Title: Cerebrospinal fluid polar metabolites at consolidation II versus diagnosis in pediatric acute lymphoblastic leukemia

Cerebrospinal fluid was taken from children with acute lymphoblastic leukemia at diagnosis and at the first lumbar puncture of the second consolidation phase, which follows induction, a first consolidation and a CNS-directed phase of intrathecal therapy. The treatment regimen includes pegylated asparaginase, which depletes asparagine in body fluids. Polar metabolites were measured by targeted HILIC LC-MS.

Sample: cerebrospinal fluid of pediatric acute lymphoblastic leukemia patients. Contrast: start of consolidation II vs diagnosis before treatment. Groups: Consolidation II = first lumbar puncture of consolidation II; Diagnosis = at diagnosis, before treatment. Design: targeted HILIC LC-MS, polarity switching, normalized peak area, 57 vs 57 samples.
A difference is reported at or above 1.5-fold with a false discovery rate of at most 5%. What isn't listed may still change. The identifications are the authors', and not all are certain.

Of 88 compounds compared, 4 were higher and 3 lower in “Consolidation II” than in “Diagnosis”.

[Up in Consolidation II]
Name,Fold,Replicates agreeing,q
Threonine,2.4x,54/57,7e-09
Dimethylglycine,2.2x,30/32,0.01
Pipecolic acid,2x,44/57,0.01
Uric acid,1.8x,33/36,0.02

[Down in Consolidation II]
Metabolite,Fold,Replicates agreeing,q
Asparagine,18x,49/51,3e-09
Tyrosine,2x,53/57,4e-07
Tryptophan,1.8x,52/57,8e-06

Asparagine is strongly reduced, consistent with continuing asparaginase exposure during consolidation. The aromatic amino acids tyrosine and tryptophan are lower, while threonine, dimethylglycine, pipecolic acid and uric acid are higher than at diagnosis.